# PRPS13, Plastid ribosomal protein S13 in Chlamydomonas reinhardtii [A8JDP6]

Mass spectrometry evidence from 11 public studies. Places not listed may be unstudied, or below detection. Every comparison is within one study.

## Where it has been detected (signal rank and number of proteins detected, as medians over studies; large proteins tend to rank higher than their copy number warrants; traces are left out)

  cultured cells: #490 of 1900 (9 studies, middle half 410 to 520)

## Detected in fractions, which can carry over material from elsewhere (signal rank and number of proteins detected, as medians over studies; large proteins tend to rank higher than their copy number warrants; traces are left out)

  cultured cells, extracellular vesicles: #220 of 1400 (1 study)

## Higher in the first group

  0.2 M NaCl for 11 h vs onset of NaCl stress (0 h), in cultures of Chlamydomonas reinhardtii low-starch strain CC-4325 sta1-1 grown in TAP medium: 1.3-fold (n=2)

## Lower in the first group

  0.2 M NaCl for 18 h vs time-matched control without added NaCl, in cultures of Chlamydomonas reinhardtii low-starch strain CC-4325 sta1-1 grown in TAP medium: 1.4-fold (n=2)

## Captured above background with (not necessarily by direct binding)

  HA-tagged uS3 pull-down (chloramphenicol) vs wild-type untagged control pull-down, in anti-HA pull-downs from Chlamydomonas reinhardtii cells: 22-fold (n=3)